**Homo sapiens TMLHE – Trimethyllysine dioxygenase, mitochondrial (entries 1 to 196 of 392)**

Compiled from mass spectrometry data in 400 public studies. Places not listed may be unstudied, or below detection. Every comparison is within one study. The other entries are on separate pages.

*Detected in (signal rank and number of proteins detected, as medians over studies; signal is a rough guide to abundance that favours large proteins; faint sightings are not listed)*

skin tumor — rank 780 of 6500 (1 study)
occipital artery — rank 760 of 4200 (1 study)
temporal artery — rank 760 of 4200 (1 study)
right atrium — rank 910 of 5200 (2 studies, 860 to 970)
myocardium — rank 680 of 2800 (1 study)
left atrium — rank 980 of 5300 (1 study)
interventricular septum — rank 1000 of 5400 (1 study)
left ventricle — rank 1000 of 5000 (5 studies, 870 to 1500)
heart — rank 920 of 3500 (4 studies, 920 to 1400)
left ventricle myocardium — rank 990 of 2700 (2 studies, 710 to 1300)
right atrial appendage — rank 1200 of 3900 (1 study)
heart left ventricle — rank 1300 of 4300 (4 studies, 860 to 1400)
brain — rank 1400 of 5100 (3 studies, 1400 to 2500)
iPSC-derived neural cells — rank 2000 of 8300 (1 study)
LGG275 astrocytoma cells — rank 1600 of 5300 (1 study)
kidney tubulointerstitium — rank 1800 of 6800 (1 study)
choroid plexus organoids — rank 1800 of 6300 (1 study)
iPSC-derived retinal pigment epithelium — rank 2000 of 7600 (1 study)
type 1 skeletal muscle fibers — rank 1000 of 1900 (1 study)
endometrium — rank 1500 of 4000 (1 study)
melanoma — rank 2000 of 7300 (1 study)
prefrontal cortex — rank 2200 of 8500 (1 study)
right ventricle myocardium — rank 1200 of 2600 (1 study)
soleus muscle — rank 1700 of 4700 (2 studies, 1000 to 2300)
pheochromocytoma cells — rank 1500 of 3600 (1 study)
skeletal muscle fibers — rank 1200 of 2300 (2 studies, 960 to 1400)
left atrial appendage — rank 1200 of 2200 (1 study)
type 2 skeletal muscle fibers — rank 1100 of 1900 (1 study)
kidney — rank 1700 of 3900 (5 studies, 1200 to 2200)
CA1 region of hippocampus — rank 2000 of 5300 (1 study)
white matter — rank 2200 of 6900 (1 study)
transplanted colon organoids — rank 1800 of 4700 (1 study)
colon goblet cells — rank 2200 of 6800 (1 study)
iPSC-derived macrophages — rank 2200 of 6100 (2 studies, 2100 to 2200)
thoracic aorta — rank 2300 of 6800 (1 study)
frontal cortex — rank 1800 of 4100 (3 studies, 1800 to 2100)
substantia nigra — rank 2100 of 5200 (1 study)
midbrain organoids — rank 2300 of 6300 (1 study)
jejunal enterocytes — rank 2200 of 6200 (1 study)
AML blasts — rank 2200 of 5800 (2 studies, 2000 to 2300)
brainstem — rank 1800 of 4000 (1 study)
kidney cortex — rank 2300 of 6200 (1 study)
CD34+ bone marrow cells — rank 1800 of 4100 (1 study)
double-positive cells — rank 2200 of 5800 (1 study)
skeletal muscle — rank 1600 of 3100 (8 studies, middle half 1000 to 2000)
medulla oblongata — rank 1600 of 2900 (1 study)
SaOS-2 cells — rank 2200 of 5400 (2 studies, 1800 to 2500)
valve interstitial cells — rank 2600 of 7600 (1 study)
pancreatic islets — rank 2200 of 5800 (2 studies, 1700 to 2800)
synovial membrane — rank 2500 of 7000 (1 study)
neurons — rank 2200 of 5800 (1 study)
olfactory bulb — rank 1700 of 3300 (1 study)
proximal tubular epithelial cells — rank 2400 of 6400 (1 study)
OV231 cells — rank 2600 of 7200 (1 study)
iPSC-derived neurons — rank 2800 of 8100 (3 studies, 2600 to 4000)
medulloblastoma tumor — rank 2800 of 8300 (1 study)
entorhinal cortex — rank 2200 of 4800 (1 study)
peripheral blood leukocytes — rank 2000 of 4100 (1 study)
Merkel cell carcinoma xenograft tumor (Homo sapiens with Mus musculus) — rank 3300 of 11000 (1 study)
differentiated neurons — rank 1800 of 3200 (1 study)
medulloblastoma — rank 2800 of 7700 (2 studies)
iPSC-derived cardiac cells — rank 2600 of 6800 (1 study)
D283 Med cells — rank 3100 of 9600 (1 study)
MEL202 R625G-DEG cells — rank 2900 of 7900 (1 study)
cerebellum — rank 2000 of 3700 (4 studies, 1600 to 2200)
teratoma — rank 1900 of 3400 (1 study)
adrenal gland — rank 2600 of 6300 (3 studies, 1400 to 3700)
induced hepatocytes — rank 2500 of 5900 (1 study)
intestine — rank 1700 of 2600 (1 study)
pancreatic cancer cells — rank 2600 of 6300 (3 studies, 2200 to 4200)
LS180 cells — rank 3400 of 11000 (1 study)
ovary — rank 2000 of 3600 (2 studies, 1400 to 2500)
cortical organoids — rank 2300 of 4800 (3 studies, 2300 to 3300)
MCF7-TR cells — rank 1800 of 3100 (1 study)
HT-29 cells — rank 2900 of 8000 (4 studies, 2500 to 3900)
premotor cortex — rank 2000 of 3700 (1 study)
mobilized peripheral blood CD34+ cells — rank 3000 of 8300 (1 study)
Purkinje cells — rank 1900 of 3400 (1 study)
colorectal adenoma — rank 2600 of 6300 (2 studies, 2500 to 2800)
ReN-derived astrocytes — rank 1600 of 2300 (1 study)
SW1463 cells — rank 3100 of 8600 (1 study)
hippocampus — rank 2400 of 5000 (2 studies, 2000 to 2800)
dentate gyrus — rank 2400 of 4900 (1 study)
perirhinal cortex — rank 2400 of 4900 (1 study)
iPSC-derived cardioids — rank 2300 of 4600 (1 study)
craniopharyngioma — rank 2100 of 3600 (1 study)
astrocytes (Homo sapiens with Human immunodeficiency virus 1 with Severe acute respiratory syndrome coronavirus 2) — rank 2600 of 5600 (1 study)
skin — rank 2400 of 5000 (2 studies, 1700 to 3200)
liver metastasis — rank 2900 of 7000 (1 study)
astrocytes — rank 2600 of 5600 (1 study)
PEO1 cells — rank 2800 of 6300 (1 study)
occipital cortex — rank 2200 of 3800 (1 study)
cerebral organoids — rank 2900 of 6800 (5 studies, 1400 to 3900)
peripheral blood AML blasts — rank 2700 of 5500 (1 study)
retinal pigment epithelium — rank 3000 of 7100 (1 study)
chronic lymphocytic leukemia cells — rank 2200 of 3800 (3 studies, 1300 to 2300)
astrocytes (Homo sapiens with Severe acute respiratory syndrome coronavirus 2) — rank 2700 of 5600 (1 study)
BT-549 cells — rank 3000 of 7000 (3 studies, 2900 to 4100)
cerebral cortex — rank 2700 of 5500 (4 studies, 2100 to 3600)
ovarian tumor — rank 3100 of 7300 (3 studies, 2100 to 3300)
brain microvascular endothelial cells — rank 2500 of 4900 (3 studies, 1100 to 3600)
hepatocytes — rank 2600 of 5200 (2 studies, 2600 to 2700)
cardiac organoids — rank 2600 of 5200 (2 studies, 2600 to 2700)
leukemic stem/progenitor cells — rank 3200 of 7800 (1 study)
SNU-C5 cells (Homo sapiens with Escherichia coli) — rank 3500 of 9100 (1 study)
BT-20 cells — rank 3300 of 8100 (1 study)
cultured adipocytes — rank 2900 of 6000 (1 study)
exocrine pancreas — rank 3000 of 6700 (1 study)
iPSC-derived astrocytes — rank 3100 of 6800 (2 studies, 2000 to 4100)
colon organoids — rank 3200 of 7500 (1 study)
SNU-C5 cells — rank 3300 of 8000 (1 study)
RKO cells — rank 3100 of 7000 (5 studies, 2000 to 4800)
subcutaneous adipose tissue — rank 2600 of 4800 (2 studies, 1800 to 3400)
AML cells — rank 2900 of 6000 (3 studies, 1700 to 4300)
colorectal cancer organoids — rank 3000 of 6200 (3 studies, 1300 to 3000)
neural progenitor cells — rank 3100 of 6700 (2 studies, 2600 to 3700)
peripheral blood leukemia cells — rank 2900 of 5600 (3 studies, 2000 to 3000)
cardiac microtissue — rank 2200 of 3300 (1 study)
brain organoids (Homo sapiens with Oropouche virus) — rank 2800 of 5200 (1 study)
hepatocyte spheroids — rank 2100 of 3100 (1 study)
Calu-3 cells — rank 3300 of 7400 (2 studies, 3000 to 3600)
primary hepatocytes — rank 2800 of 5400 (2 studies, 2600 to 3000)
N/TERT-1 keratinocytes — rank 3200 of 6900 (1 study)
BE(2)-C cells — rank 3300 of 7400 (1 study)
kidney tubular epithelial cells — rank 3700 of 9200 (1 study)
colon — rank 2600 of 4600 (2 studies, 1600 to 3700)
embryoid bodies — rank 3300 of 7200 (1 study)
MDA-MB-468 cells — rank 3200 of 6700 (3 studies, 3100 to 3200)
metastatic pancreatic ductal adenocarcinoma tumor — rank 3300 of 7000 (1 study)
Ewing sarcoma xenograft tumors (Homo sapiens with Mus musculus) — rank 2900 of 5600 (1 study)
esophagus — rank 3000 of 5900 (2 studies, 2300 to 3800)
colon mucosa — rank 2800 of 4900 (1 study)
jejunal mucosa — rank 3200 of 6400 (1 study)
pancreatic tumor — rank 3600 of 8200 (2 studies, 3200 to 4100)
MCF7 and T47D cells — rank 3500 of 7400 (1 study)
ovarian carcinoma — rank 2700 of 4400 (1 study)
foreskin fibroblasts — rank 3500 of 7200 (1 study)
iPSC-derived cardiomyocytes — rank 3300 of 6500 (3 studies, 2200 to 4300)
diffuse intrinsic pontine glioma cells — rank 2500 of 3800 (1 study)
microglia — rank 3500 of 7200 (1 study)
glioblastoma cells — rank 3400 of 6800 (2 studies, 2300 to 4600)
induced neurons — rank 3600 of 7600 (3 studies, 3400 to 4500)
skull — rank 2700 of 4200 (2 studies, 2000 to 3500)
patient-derived tumoroids — rank 3400 of 6600 (1 study)
breast tumor — rank 2800 of 4600 (3 studies, 1400 to 3700)
exocrine pancreas parenchyma — rank 3200 of 5900 (1 study)
Jurkat cells — rank 3500 of 6800 (3 studies, 1900 to 4700)
hippocampal graft (Homo sapiens with Mus musculus) — rank 3700 of 7600 (1 study)
HCCLM3 cells — rank 3200 of 5800 (1 study)
pelvis — rank 3100 of 5400 (1 study)
liver — rank 3100 of 5100 (11 studies, middle half 2800 to 3400)
liver spheroids — rank 3300 of 5900 (1 study)
lentoid bodies — rank 4000 of 8700 (1 study)
cultured cancer cells — rank 3900 of 8300 (1 study)
pluripotent stem cells — rank 3300 of 5600 (1 study)
U2OS cells — rank 3900 of 8000 (3 studies, 3700 to 5900)
iPSC-derived midbrain dopaminergic neurons — rank 3600 of 6800 (2 studies, 3000 to 4200)
SUM159PT cells — rank 3500 of 6400 (2 studies, 3400 to 3700)
iPSC-derived neuronal cells — rank 3800 of 7600 (1 study)
pancreas — rank 3500 of 6200 (3 studies, 2400 to 4300)
OVSAHO cells — rank 3100 of 5000 (1 study)
GAMG cells — rank 3700 of 7000 (2 studies, 2800 to 4600)
naive T cells — rank 3300 of 5400 (1 study)
THP-1 macrophages — rank 3300 of 5500 (2 studies, 3200 to 3400)
HepG2 cells — rank 4000 of 8000 (10 studies, middle half 3700 to 4300)
colorectal tumor — rank 4000 of 8000 (2 studies, 3500 to 4500)
temporal cortex — rank 3300 of 5300 (1 study)
iPSC-derived endothelial cells — rank 3700 of 6700 (1 study)
MCF-7 cells — rank 3700 of 6600 (7 studies, 2500 to 4300)
OVCAR-3 cells — rank 4200 of 8700 (2 studies, 2900 to 5500)
cancer-associated fibroblasts — rank 3700 of 6700 (2 studies, 3600 to 3800)
HepAD38 cells — rank 3000 of 4400 (1 study)
DKFZ-BT40 cells — rank 3400 of 5600 (1 study)
ARPE-19 cells — rank 4200 of 8300 (1 study)
SNU-387 cells — rank 3600 of 6300 (2 studies, 3100 to 4200)
OV81.2 cells — rank 3900 of 7200 (1 study)
SW620 cells — rank 3900 of 7300 (2 studies, 3700 to 4200)
Calu-3 cells (Homo sapiens with Severe acute respiratory syndrome coronavirus 2) — rank 4000 of 7400 (3 studies, 3200 to 4200)
articular chondrocytes — rank 4000 of 7200 (1 study)
iPSC-derived astrocytes (Homo sapiens with JC polyomavirus) — rank 4100 of 7600 (1 study)
organotypic epidermis — rank 3800 of 6700 (1 study)
BT-474 cells — rank 3700 of 6100 (3 studies, 2800 to 4300)
telencephalic organoids — rank 3600 of 5900 (1 study)
lung tumor — rank 3800 of 6600 (2 studies, 3800 to 3900)
kidney tubules — rank 3300 of 5000 (1 study)
LS1034 cells — rank 4200 of 7900 (1 study)
fibroblasts (Homo sapiens with Human betaherpesvirus 5) — rank 4000 of 6900 (1 study)
induced pluripotent stem cells — rank 4100 of 7300 (3 studies, 4100 to 5700)
Caco-2 cells — rank 3800 of 6300 (2 studies, 3100 to 4500)
PANC-1 cells — rank 4100 of 7200 (4 studies, 3600 to 4700)
PSN1 cells — rank 4600 of 8900 (1 study)
H441 cells — rank 4200 of 7600 (1 study)
CD4+CCR6+ T cells — rank 3400 of 5000 (1 study)
intestinal organoid monolayers (Homo sapiens with microbial community) — rank 3900 of 6300 (1 study)
anterior lens capsule — rank 3600 of 5500 (1 study)
breast — rank 4000 of 6600 (2 studies, 3900 to 4000)